Title: TG 14:1_16:1_18:2

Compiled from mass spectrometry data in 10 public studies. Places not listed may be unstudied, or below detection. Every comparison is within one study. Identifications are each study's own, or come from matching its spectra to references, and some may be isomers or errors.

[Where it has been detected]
• liver (Mus musculus): 4 studies
• Angus cells (Canis lupus familiaris): 1 study
• CMT27 cells (Canis lupus familiaris): 1 study
• OSA8 cells (Canis lupus familiaris): 1 study
• Tyler1 cells (Canis lupus familiaris): 1 study
• head (Drosophila melanogaster): 1 study
• white adipose tissue (Homo sapiens): 1 study
• ear skin (Mus musculus): 1 study
• eye (Mus musculus): 1 study
• small intestine (Mus musculus): 1 study
• inguinal adipose tissue (Mus musculus): 1 study
• perigonadal adipose tissue (Mus musculus): 1 study
• liver tumor (Mus musculus): 1 study
• perigonadal white adipose tissue (Mus musculus): 1 study

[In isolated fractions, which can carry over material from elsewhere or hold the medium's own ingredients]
• skeletal muscle, mitochondria (Mus musculus): 1 study
• blood plasma, lipoprotein fractions (Mus musculus): 1 study

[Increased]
• liver of female fat-1 transgenic mice fed a high-fat diet; ethanol binge (5 g/kg, 9 h) vs saline, fat-1 mice on a high-fat diet: 2.2-fold (n=7)

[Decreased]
• perigonadal white adipose tissue of adult mice; adipocyte-specific HSL knockout vs control: 2.2-fold (n=4)